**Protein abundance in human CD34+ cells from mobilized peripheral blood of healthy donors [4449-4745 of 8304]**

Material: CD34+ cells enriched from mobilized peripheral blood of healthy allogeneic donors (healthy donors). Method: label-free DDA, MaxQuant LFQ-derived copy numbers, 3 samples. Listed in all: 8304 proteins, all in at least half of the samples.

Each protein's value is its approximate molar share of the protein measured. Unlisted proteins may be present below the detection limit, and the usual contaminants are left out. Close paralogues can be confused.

Active breakpoint cluster region-related protein (ABR) [Q12979]: 0.67 ppm; ATP-dependent RNA helicase DDX24 (DDX24) [Q9GZR7]: 0.67 ppm; UPF0669 protein C6orf120 (C6orf120) [Q7Z4R8]: 0.67 ppm; WD repeat, SAM and U-box domain-containing protein 1 (WDSUB1) [Q8N9V3]: 0.67 ppm; Retinoic acid receptor RXR-alpha (RXRA) [P19793]: 0.67 ppm; Oxysterol-binding protein-related protein 1 (OSBPL1A) [Q9BXW6]: 0.67 ppm; Inactive ubiquitin thioesterase OTULINL (OTULINL) [Q9NUU6]: 0.67 ppm; Zinc-regulated GTPase metalloprotein activator 1B (ZNG1B) [Q8IUF1]: 0.66 ppm; Centrosomal protein 43 (CEP43) [O95684]: 0.66 ppm; Vacuolar protein sorting-associated protein 52 homolog (VPS52) [Q8N1B4]: 0.66 ppm; Etoposide-induced protein 2.4 homolog (EI24) [O14681]: 0.66 ppm; Ubiquitin-associated and SH3 domain-containing protein B (UBASH3B) [Q8TF42]: 0.66 ppm; SOSS complex subunit C (INIP) [Q9NRY2]: 0.66 ppm, detected in 2 of 3; Lysosomal phospholipase A and acyltransferase (PLA2G15) [Q8NCC3]: 0.66 ppm; Pro-cathepsin H (CTSH) [P09668]: 0.66 ppm; 2-(3-amino-3-carboxypropyl)histidine synthase subunit 1 (DPH1) [Q9BZG8]: 0.66 ppm; Lysophosphatidic acid phosphatase type 6 (ACP6) [Q9NPH0]: 0.66 ppm; Translation initiation factor eIF2 assembly protein (CDC123) [O75794]: 0.66 ppm; E3 ubiquitin-protein ligase RNF220 (RNF220) [Q5VTB9]: 0.66 ppm; tRNA (guanine-N(7)-)-methyltransferase non-catalytic subunit WDR4 (WDR4) [P57081]: 0.66 ppm; AN1-type zinc finger protein 2B (ZFAND2B) [Q8WV99]: 0.66 ppm; Ubiquitin-like protein 7 (UBL7) [Q96S82]: 0.66 ppm; rRNA N(6)-adenosine-methyltransferase METTL5 (METTL5) [Q9NRN9]: 0.66 ppm; Phosphatidylinositol 4-kinase alpha (PI4KA) [P42356]: 0.66 ppm; Zinc transporter 7 (SLC30A7) [Q8NEW0]: 0.66 ppm.
Syntaxin-16 (STX16) [O14662]: 0.66 ppm; Protein disulfide isomerase CRELD1 (CRELD1) [Q96HD1]: 0.66 ppm; Transmembrane protein 222 (TMEM222) [Q9H0R3]: 0.66 ppm; Thymosin beta-10 (TMSB10) [P63313]: 0.66 ppm; Phosphatidylcholine transfer protein (PCTP) [Q9UKL6]: 0.66 ppm; PHD finger protein 10 (PHF10) [Q8WUB8]: 0.66 ppm; Mediator of RNA polymerase II transcription subunit 17 (MED17) [Q9NVC6]: 0.65 ppm; Oxysterol-binding protein-related protein 9 (OSBPL9) [Q96SU4]: 0.65 ppm; Dedicator of cytokinesis protein 1 (DOCK1) [Q14185]: 0.65 ppm; Protein NEDD1 (NEDD1) [Q8NHV4]: 0.65 ppm; Casein kinase I isoform delta (CSNK1D) [P48730]: 0.65 ppm; Multidrug resistance-associated protein 1 (ABCC1) [P33527]: 0.65 ppm; Anaphase-promoting complex subunit 2 (ANAPC2) [Q9UJX6]: 0.65 ppm; Immunity-related GTPase family Q protein (IRGQ) [Q8WZA9]: 0.65 ppm; POU domain, class 2, transcription factor 2 (POU2F2) [P09086]: 0.65 ppm; Zinc finger MYM-type protein 2 (ZMYM2) [Q9UBW7]: 0.65 ppm; 40-kDa huntingtin-associated protein (F8A1) [P23610]: 0.65 ppm; Endonuclease domain-containing 1 protein (ENDOD1) [O94919]: 0.65 ppm; NADH-ubiquinone oxidoreductase chain 5 (MT-ND5) [P03915]: 0.65 ppm; Adaptin ear-binding coat-associated protein 1 (NECAP1) [Q8NC96]: 0.65 ppm; Protein phosphatase 1 regulatory subunit 12C (PPP1R12C) [Q9BZL4]: 0.64 ppm; Solute carrier family 2, facilitated glucose transporter member 1 (SLC2A1) [P11166]: 0.64 ppm; Protein scribble homolog (SCRIB) [Q14160]: 0.64 ppm; Septin-5 (SEPTIN5) [Q99719]: 0.64 ppm, detected in 2 of 3; Ubiquitin-conjugating enzyme E2 H (UBE2H) [P62256]: 0.64 ppm.
E3 ubiquitin-protein ligase TRIM38 (TRIM38) [O00635]: 0.64 ppm; Motile sperm domain-containing protein 2 (MOSPD2) [Q8NHP6]: 0.64 ppm; Mitochondrial pyruvate carrier 1 (MPC1) [Q9Y5U8]: 0.64 ppm; Type 1 phosphatidylinositol 4,5-bisphosphate 4-phosphatase (PIP4P1) [Q86T03]: 0.64 ppm; Mitogen-activated protein kinase 8 (MAPK8) [P45983]: 0.64 ppm; Protein transport protein Sec24D (SEC24D) [O94855]: 0.64 ppm; Phosphatidylinositol 4,5-bisphosphate 3-kinase catalytic subunit gamma isoform (PIK3CG) [P48736]: 0.64 ppm; ATP-dependent translocase ABCB1 (ABCB1) [P08183]: 0.64 ppm; E3 ubiquitin-protein ligase RNF113A (RNF113A) [O15541]: 0.64 ppm; Ribosome quality control complex subunit TCF25 (TCF25) [Q9BQ70]: 0.64 ppm; Trafficking protein particle complex subunit 12 (TRAPPC12) [Q8WVT3]: 0.64 ppm; SCY1-like protein 2 (SCYL2) [Q6P3W7]: 0.64 ppm; Glucose 1,6-bisphosphate synthase (PGM2L1) [Q6PCE3]: 0.64 ppm; Epoxide hydrolase 1 (EPHX1) [P07099]: 0.64 ppm; Pre-mRNA-splicing factor SLU7 (SLU7) [O95391]: 0.64 ppm; Phosphatidylinositol 5-phosphate 4-kinase type-2 gamma (PIP4K2C) [Q8TBX8]: 0.64 ppm; Ras-related protein Rab-44 (RAB44) [Q7Z6P3]: 0.63 ppm; Phenylalanine--tRNA ligase, mitochondrial (FARS2) [O95363]: 0.63 ppm; Smad nuclear-interacting protein 1 (SNIP1) [Q8TAD8]: 0.63 ppm; Histone H3-like centromeric protein A (CENPA) [P49450]: 0.63 ppm; Cyclin-dependent kinase 12 (CDK12) [Q9NYV4]: 0.63 ppm; ADP-ribose pyrophosphatase, mitochondrial (NUDT9) [Q9BW91]: 0.63 ppm; Zinc finger protein 148 (ZNF148) [Q9UQR1]: 0.63 ppm; E3 ubiquitin-protein ligase UHRF1 (UHRF1) [Q96T88]: 0.63 ppm; Histone H2A type 2-C (H2AC20/H2AC18) [Q16777]: 0.63 ppm.
Conserved oligomeric Golgi complex subunit 1 (COG1) [Q8WTW3]: 0.63 ppm; DNA (cytosine-5)-methyltransferase 3B (DNMT3B) [Q9UBC3]: 0.63 ppm; Cytochrome b5 reductase 4 (CYB5R4) [Q7L1T6]: 0.63 ppm; NADH-ubiquinone oxidoreductase chain 2 (MT-ND2) [P03891]: 0.63 ppm; Conserved oligomeric Golgi complex subunit 3 (COG3) [Q96JB2]: 0.63 ppm; Zinc finger BED domain-containing protein 3 (ZBED3) [Q96IU2]: 0.63 ppm; E3 ubiquitin-protein ligase RBBP6 (RBBP6) [Q7Z6E9]: 0.63 ppm; Inositol polyphosphate 1-phosphatase (INPP1) [P49441]: 0.63 ppm; Proline-rich AKT1 substrate 1 (AKT1S1) [Q96B36]: 0.63 ppm; Protein PET117 homolog, mitochondrial (PET117) [Q6UWS5]: 0.63 ppm; Integrator complex subunit 12 (INTS12) [Q96CB8]: 0.62 ppm; GA-binding protein subunit beta-1 (GABPB1) [Q06547]: 0.62 ppm; E3 ubiquitin-protein ligase KCMF1 (KCMF1) [Q9P0J7]: 0.62 ppm; Protein-lysine N-trimethyltransferase SMYD5 (SMYD5) [Q6GMV2]: 0.62 ppm; Sulfotransferase 1B1 (SULT1B1) [O43704]: 0.62 ppm, detected in 2 of 3; Elongation factor 1-alpha 2 (EEF1A2) [Q05639]: 0.62 ppm; Constitutive coactivator of PPAR-gamma-like protein 2 (FAM120C) [Q9NX05]: 0.62 ppm; Nuclear valosin-containing protein-like (NVL) [O15381]: 0.62 ppm; General transcription factor IIH subunit 3 (GTF2H3) [Q13889]: 0.62 ppm; Ethanolamine kinase 1 (ETNK1) [Q9HBU6]: 0.62 ppm, detected in 2 of 3; Repressor of RNA polymerase III transcription MAF1 homolog (MAF1) [Q9H063]: 0.62 ppm; Rho GTPase-activating protein 18 (ARHGAP18) [Q8N392]: 0.62 ppm; Probable E3 ubiquitin-protein ligase IRF2BPL (IRF2BPL) [Q9H1B7]: 0.62 ppm; E3 ubiquitin-protein transferase RMND5A (RMND5A) [Q9H871]: 0.62 ppm; DNA polymerase alpha catalytic subunit (POLA1) [P09884]: 0.62 ppm.
Iron-sulfur cluster co-chaperone protein HscB (HSCB) [Q8IWL3]: 0.62 ppm; Zinc finger CCHC-type and RNA-binding motif-containing protein 1 (ZCRB1) [Q8TBF4]: 0.62 ppm; EH domain-binding protein 1-like protein 1 (EHBP1L1) [Q8N3D4]: 0.62 ppm; General transcription factor IIH subunit 1 (GTF2H1) [P32780]: 0.62 ppm; Abl interactor 2 (ABI2) [Q9NYB9]: 0.62 ppm; WW domain-binding protein 4 (WBP4) [O75554]: 0.62 ppm; Immunoglobulin kappa variable 2-28 (IGKV2-28/IGKV2D-28) [A0A075B6P5]: 0.62 ppm; Clustered mitochondria protein homolog (CLUH) [O75153]: 0.62 ppm; Monocarboxylate transporter 4 (SLC16A3) [O15427]: 0.62 ppm; Tumor necrosis factor alpha-induced protein 2 (TNFAIP2) [Q03169]: 0.61 ppm; Ran guanine nucleotide release factor (RANGRF) [Q9HD47]: 0.61 ppm; Protein AAR2 homolog (AAR2) [Q9Y312]: 0.61 ppm; Suppressor of cytokine signaling 2 (SOCS2) [O14508]: 0.61 ppm; Protein phosphatase PTC7 homolog (PPTC7) [Q8NI37]: 0.61 ppm; Regulator of G-protein signaling 19 (RGS19) [P49795]: 0.61 ppm; Atlastin-1 (ATL1) [Q8WXF7]: 0.61 ppm; Peptidoglycan recognition protein 1 (PGLYRP1) [O75594]: 0.61 ppm; Nucleoporin NDC1 (NDC1) [Q9BTX1]: 0.61 ppm; Disks large homolog 1 (DLG1) [Q12959]: 0.61 ppm; TNF receptor-associated factor 2 (TRAF2) [Q12933]: 0.61 ppm; Cytohesin-4 (CYTH4) [Q9UIA0]: 0.61 ppm; Transmembrane protein 128 (TMEM128) [Q5BJH2]: 0.61 ppm; Histone deacetylase 7 (HDAC7) [Q8WUI4]: 0.61 ppm; SR-related and CTD-associated factor 8 (SCAF8) [Q9UPN6]: 0.61 ppm; Consortin (CNST) [Q6PJW8]: 0.61 ppm.
Lysine-specific demethylase RSBN1L (RSBN1L) [Q6PCB5]: 0.61 ppm; Anaphase-promoting complex subunit 16 (ANAPC16) [Q96DE5]: 0.61 ppm; Prominin-1 (PROM1) [O43490]: 0.61 ppm; Protein DPCD (DPCD) [Q9BVM2]: 0.61 ppm; NAD kinase (NADK) [O95544]: 0.61 ppm; Beta/gamma crystallin domain-containing protein 1 (CRYBG1) [Q9Y4K1]: 0.6 ppm; Renin receptor (ATP6AP2) [O75787]: 0.6 ppm; Protein LTV1 homolog (LTV1) [Q96GA3]: 0.6 ppm; Protein adenylyltransferase SelO, mitochondrial (SELENOO) [Q9BVL4]: 0.6 ppm; Protein OS-9 (OS9) [Q13438]: 0.6 ppm; Chromosome transmission fidelity protein 8 homolog (CHTF8) [P0CG13]: 0.6 ppm; MICAL-like protein 1 (MICALL1) [Q8N3F8]: 0.6 ppm; Chromodomain Y-like protein (CDYL) [Q9Y232]: 0.6 ppm; Transcription factor 12 (TCF12) [Q99081]: 0.6 ppm; SLAIN motif-containing protein 2 (SLAIN2) [Q9P270]: 0.6 ppm; Hepatoma-derived growth factor-like protein 1 (HDGFL1) [Q5TGJ6]: 0.6 ppm, detected in 2 of 3; Eukaryotic peptide chain release factor GTP-binding subunit ERF3B (GSPT2) [Q8IYD1]: 0.6 ppm; Ubiquitin carboxyl-terminal hydrolase 11 (USP11) [P51784]: 0.6 ppm; Ubiquitin carboxyl-terminal hydrolase 8 (USP8) [P40818]: 0.6 ppm; Serine/threonine-protein phosphatase 6 regulatory subunit 2 (PPP6R2) [O75170]: 0.6 ppm; 40S small subunit processome assembly factor 1 (FSAF1) [Q8NDD1]: 0.6 ppm; Sphingosine-1-phosphate lyase 1 (SGPL1) [O95470]: 0.6 ppm; mRNA-decapping enzyme 1B (DCP1B) [Q8IZD4]: 0.6 ppm; Importin subunit alpha-1 (KPNA2) [P52292]: 0.6 ppm; Dimethyladenosine transferase 1, mitochondrial (TFB1M) [Q8WVM0]: 0.6 ppm.
Runt-related transcription factor 2 (RUNX2) [Q13950]: 0.6 ppm; Acyl-CoA-binding domain-containing protein 6 (ACBD6) [Q9BR61]: 0.6 ppm; Transcription initiation factor TFIID subunit 8 (TAF8) [Q7Z7C8]: 0.6 ppm; GPN-loop GTPase 1 (GPN1) [Q9HCN4]: 0.6 ppm; Vesicle transport protein SFT2B (SFT2D2) [O95562]: 0.6 ppm; Nucleotide triphosphate diphosphatase NUDT15 (NUDT15) [Q9NV35]: 0.6 ppm; Long-chain fatty acid transport protein 4 (SLC27A4) [Q6P1M0]: 0.6 ppm; HLA class II histocompatibility antigen, DQ alpha 1 chain (HLA-DQA1) [P01909]: 0.6 ppm; Putative ribosome-binding factor A, mitochondrial (RBFA) [Q8N0V3]: 0.6 ppm; Uncharacterized protein C1orf50 (C1orf50) [Q9BV19]: 0.6 ppm; Lysophospholipase D GDPD1 (GDPD1) [Q8N9F7]: 0.6 ppm; Serum response factor-binding protein 1 (SRFBP1) [Q8NEF9]: 0.59 ppm; Ras association domain-containing protein 5 (RASSF5) [Q8WWW0]: 0.59 ppm; Probable ribosome biogenesis protein RLP24 (RSL24D1) [Q9UHA3]: 0.59 ppm; Oxysterol-binding protein-related protein 11 (OSBPL11) [Q9BXB4]: 0.59 ppm; Prenylated Rab acceptor protein 1 (RABAC1) [Q9UI14]: 0.59 ppm; Short transient receptor potential channel 4 (TRPC4) [Q9UBN4]: 0.59 ppm; ATPase family gene 2 protein homolog A (AFG2A) [Q8NB90]: 0.59 ppm; Threonylcarbamoyladenosine tRNA methylthiotransferase (CDKAL1) [Q5VV42]: 0.59 ppm; E3 ubiquitin-protein ligase RNF170 (RNF170) [Q96K19]: 0.59 ppm; Cyclin-Y (CCNY) [Q8ND76]: 0.59 ppm; Rhomboid-related protein 4 (RHBDD1) [Q8TEB9]: 0.59 ppm; E3 SUMO-protein ligase ZBED1 (ZBED1) [O96006]: 0.59 ppm; Putative histone H2B type 2-C (H2BC20P/H2BC19P) [Q6DN03]: 0.59 ppm, detected in 2 of 3; Serum paraoxonase/arylesterase 2 (PON2) [Q15165]: 0.59 ppm.
Zinc finger protein 512B (ZNF512B) [Q96KM6]: 0.59 ppm; Galactocerebrosidase (GALC) [P54803]: 0.59 ppm; Transcription initiation factor TFIID subunit 5 (TAF5) [Q15542]: 0.58 ppm; Oxidation resistance protein 1 (OXR1) [Q8N573]: 0.58 ppm; Rab-like protein 2A (RABL2A/RABL2B) [Q9UBK7]: 0.58 ppm; Homeobox protein Nkx-2.2 (NKX2-2) [O95096]: 0.58 ppm, detected in 2 of 3; Glutamate-rich protein 1 (ERICH1) [Q86X53]: 0.58 ppm; DDB1- and CUL4-associated factor 16 (DCAF16) [Q9NXF7]: 0.58 ppm; AN1-type zinc finger protein 6 (ZFAND6) [Q6FIF0]: 0.58 ppm; Tyrosine-protein kinase JAK3 (JAK3) [P52333]: 0.58 ppm; Activator of basal transcription 1 (ABT1) [Q9ULW3]: 0.58 ppm; Protein YIPF1 (YIPF1) [Q9Y548]: 0.58 ppm; Nuclear transcription factor Y subunit alpha (NFYA) [P23511]: 0.58 ppm; DNA-directed RNA polymerase III subunit RPC8 (POLR3H) [Q9Y535]: 0.58 ppm; NBAS subunit of NRZ tethering complex (NBAS) [A2RRP1]: 0.58 ppm; RING finger and CHY zinc finger domain-containing protein 1 (RCHY1) [Q96PM5]: 0.58 ppm; MAP7 domain-containing protein 3 (MAP7D3) [Q8IWC1]: 0.58 ppm; Protein arginine N-methyltransferase 3 (PRMT3) [O60678]: 0.58 ppm; Anaphase-promoting complex subunit 5 (ANAPC5) [Q9UJX4]: 0.58 ppm; Heat shock 70 kDa protein 4L (HSPA4L) [O95757]: 0.58 ppm; Torsin-1B (TOR1B) [O14657]: 0.58 ppm; Bcl2-associated agonist of cell death (BAD) [Q92934]: 0.58 ppm; Zinc finger protein 609 (ZNF609) [O15014]: 0.58 ppm; Serine/threonine-protein kinase WNK1 (WNK1) [Q9H4A3]: 0.58 ppm; POZ-, AT hook-, and zinc finger-containing protein 1 (PATZ1) [Q9HBE1]: 0.58 ppm.
Mediator of RNA polymerase II transcription subunit 1 (MED1) [Q15648]: 0.58 ppm; E3 ubiquitin-protein ligase UBR5 (UBR5) [O95071]: 0.58 ppm; LysM and putative peptidoglycan-binding domain-containing protein 3 (LYSMD3) [Q7Z3D4]: 0.58 ppm; Transmembrane 7 superfamily member 3 (TM7SF3) [Q9NS93]: 0.57 ppm; TBC1 domain family member 23 (TBC1D23) [Q9NUY8]: 0.57 ppm; Cytochrome P450 2S1 (CYP2S1) [Q96SQ9]: 0.57 ppm; Fructose-2,6-bisphosphatase TIGAR (TIGAR) [Q9NQ88]: 0.57 ppm; WD repeat-containing protein 81 (WDR81) [Q562E7]: 0.57 ppm; Rho guanine nucleotide exchange factor 18 (ARHGEF18) [Q6ZSZ5]: 0.57 ppm; HAUS augmin-like complex subunit 1 (HAUS1) [Q96CS2]: 0.57 ppm; Ubiquitin carboxyl-terminal hydrolase 19 (USP19) [O94966]: 0.57 ppm; EH domain-containing protein 2 (EHD2) [Q9NZN4]: 0.57 ppm; Eukaryotic translation initiation factor 4E type 2 (EIF4E2) [O60573]: 0.57 ppm; Mitochondrial assembly of ribosomal large subunit protein 1 (MALSU1) [Q96EH3]: 0.57 ppm; TraB domain-containing protein (TRABD) [Q9H4I3]: 0.57 ppm; SH3 and multiple ankyrin repeat domains protein 3 (SHANK3) [Q9BYB0]: 0.57 ppm; Leucine-rich repeat-containing protein 20 (LRRC20) [Q8TCA0]: 0.57 ppm; Pirin (PIR) [O00625]: 0.57 ppm; Homeobox-containing protein 1 (HMBOX1) [Q6NT76]: 0.57 ppm; Golgin subfamily A member 2 (GOLGA2) [Q08379]: 0.57 ppm; Katanin p80 WD40 repeat-containing subunit B1 (KATNB1) [Q9BVA0]: 0.57 ppm; Nucleolar GTP-binding protein 2 (GNL2) [Q13823]: 0.57 ppm; Chromodomain-helicase-DNA-binding protein 2 (CHD2) [O14647]: 0.57 ppm; E3 ubiquitin-protein ligase makorin-2 (MKRN2) [Q9H000]: 0.57 ppm; Protein NCBP2AS2 (NCBP2AS2) [Q69YL0]: 0.56 ppm.
LETM1 domain-containing protein 1 (LETMD1) [Q6P1Q0]: 0.56 ppm; ATP synthase mitochondrial F1 complex assembly factor 1 (ATPAF1) [Q5TC12]: 0.56 ppm; Zinc finger CCCH-type with G patch domain-containing protein (ZGPAT) [Q8N5A5]: 0.56 ppm; tRNA-dihydrouridine(16/17) synthase [NAD(P)(+)]-like (DUS1L) [Q6P1R4]: 0.56 ppm; Protein SCAI (SCAI) [Q8N9R8]: 0.56 ppm; Plasminogen activator inhibitor 2 (SERPINB2) [P05120]: 0.56 ppm; Caspase recruitment domain-containing protein 9 (CARD9) [Q9H257]: 0.56 ppm; Katanin p60 ATPase-containing subunit A1 (KATNA1) [O75449]: 0.56 ppm; Bis(monoacylglycero)phosphate synthase CLN5 (CLN5) [O75503]: 0.56 ppm; Alpha- and gamma-adaptin-binding protein p34 (AAGAB) [Q6PD74]: 0.56 ppm; Centromere protein S (CENPS) [Q8N2Z9]: 0.56 ppm; DENN domain-containing protein 4C (DENND4C) [Q5VZ89]: 0.56 ppm; Tubulin beta-4A chain (TUBB4A) [P04350]: 0.56 ppm; Pseudouridine-5'-phosphatase (PUDP) [Q08623]: 0.56 ppm; RISC-loading complex subunit TARBP2 (TARBP2) [Q15633]: 0.56 ppm; Girdin (CCDC88A) [Q3V6T2]: 0.56 ppm; Zinc finger protein 384 (ZNF384) [Q8TF68]: 0.56 ppm; AP-4 complex subunit sigma-1 (AP4S1) [Q9Y587]: 0.56 ppm; Trafficking protein particle complex subunit 8 (TRAPPC8) [Q9Y2L5]: 0.56 ppm; FUN14 domain-containing protein 1 (FUNDC1) [Q8IVP5]: 0.56 ppm; Golgi pH regulator A (GPR89A/GPR89B) [B7ZAQ6]: 0.56 ppm; Activating transcription factor 7-interacting protein 1 (ATF7IP) [Q6VMQ6]: 0.56 ppm; PRKR-interacting protein 1 (PRKRIP1) [Q9H875]: 0.56 ppm; Constitutive coactivator of peroxisome proliferator-activated receptor gamma (FAM120B) [Q96EK7]: 0.56 ppm; Phosphorylase b kinase regulatory subunit alpha, liver isoform (PHKA2) [P46019]: 0.56 ppm.
NOP protein chaperone 1 (NOPCHAP1) [Q8N5I9]: 0.56 ppm; DnaJ homolog subfamily B member 12 (DNAJB12) [Q9NXW2]: 0.55 ppm; Histone-lysine N-methyltransferase SETDB1 (SETDB1) [Q15047]: 0.55 ppm; Histone-lysine N-methyltransferase EZH2 (EZH2) [Q15910]: 0.55 ppm; Translation initiation factor IF-3, mitochondrial (MTIF3) [Q9H2K0]: 0.55 ppm; Arpin (ARPIN) [Q7Z6K5]: 0.55 ppm; Ankyrin repeat and KH domain-containing protein 1 (ANKHD1) [Q8IWZ3]: 0.55 ppm; Dysferlin (DYSF) [O75923]: 0.55 ppm; 52 kDa repressor of the inhibitor of the protein kinase (THAP12) [O43422]: 0.55 ppm; Protein Shroom3 (SHROOM3) [Q8TF72]: 0.55 ppm, detected in 2 of 3; Paralemmin-1 (PALM) [O75781]: 0.55 ppm; Serine incorporator 1 (SERINC1) [Q9NRX5]: 0.55 ppm; WD repeat- and FYVE domain-containing protein 4 (WDFY4) [Q6ZS81]: 0.55 ppm; Ankyrin repeat and MYND domain-containing protein 2 (ANKMY2) [Q8IV38]: 0.55 ppm; Eukaryotic translation initiation factor 4E transporter (EIF4ENIF1) [Q9NRA8]: 0.55 ppm; Importin-8 (IPO8) [O15397]: 0.55 ppm; Elongator complex protein 2 (ELP2) [Q6IA86]: 0.55 ppm; Plastin-1 (PLS1) [Q14651]: 0.55 ppm; Integrin alpha-4 (ITGA4) [P13612]: 0.55 ppm; E3 ubiquitin-protein ligase RNF13 (RNF13) [O43567]: 0.55 ppm; Helicase-like transcription factor (HLTF) [Q14527]: 0.55 ppm; N-acetylgalactosamine-6-sulfatase (GALNS) [P34059]: 0.55 ppm; Sugar transporter SWEET1 (SLC50A1) [Q9BRV3]: 0.55 ppm; Zinc finger ZZ-type and EF-hand domain-containing protein 1 (ZZEF1) [O43149]: 0.55 ppm; Checkpoint protein HUS1 (HUS1) [O60921]: 0.55 ppm.
Retinitis pigmentosa 9 protein (RP9) [Q8TA86]: 0.55 ppm; Dolichyl pyrophosphate Man9GlcNAc2 alpha-1,3-glucosyltransferase (ALG6) [Q9Y672]: 0.55 ppm; Glucose-6-phosphate exchanger SLC37A4 (SLC37A4) [O43826]: 0.55 ppm; Protein archease (ZBTB8OS) [Q8IWT0]: 0.54 ppm; Ankyrin repeat and SOCS box protein 9 (ASB9) [Q96DX5]: 0.54 ppm; CAP-Gly domain-containing linker protein 1 (CLIP1) [P30622]: 0.54 ppm; Midasin (MDN1) [Q9NU22]: 0.54 ppm; TRAF-type zinc finger domain-containing protein 1 (TRAFD1) [O14545]: 0.54 ppm; WD repeat-containing protein 13 (WDR13) [Q9H1Z4]: 0.54 ppm; Myocyte-specific enhancer factor 2A (MEF2A) [Q02078]: 0.54 ppm; Neutral amino acid transporter B(0) (SLC1A5) [Q15758]: 0.54 ppm; Golgin subfamily A member 3 (GOLGA3) [Q08378]: 0.54 ppm; Mitogen-activated protein kinase kinase kinase kinase 2 (MAP4K2) [Q12851]: 0.54 ppm; Inositol 1,4,5-trisphosphate receptor-interacting protein (ITPRIP) [Q8IWB1]: 0.54 ppm; DDB1- and CUL4-associated factor 11 (DCAF11) [Q8TEB1]: 0.54 ppm; Lysine-specific demethylase 2A (KDM2A) [Q9Y2K7]: 0.54 ppm; eIF-2-alpha kinase GCN2 (EIF2AK4) [Q9P2K8]: 0.54 ppm; Putative lipid scramblase CLPTM1 (CLPTM1) [O96005]: 0.54 ppm; Oxidoreductase NAD-binding domain-containing protein 1 (OXNAD1) [Q96HP4]: 0.54 ppm; Interferon-induced protein with tetratricopeptide repeats 3 (IFIT3) [O14879]: 0.54 ppm; ATP-dependent RNA helicase DHX33 (DHX33) [Q9H6R0]: 0.54 ppm; mRNA export factor GLE1 (GLE1) [Q53GS7]: 0.54 ppm.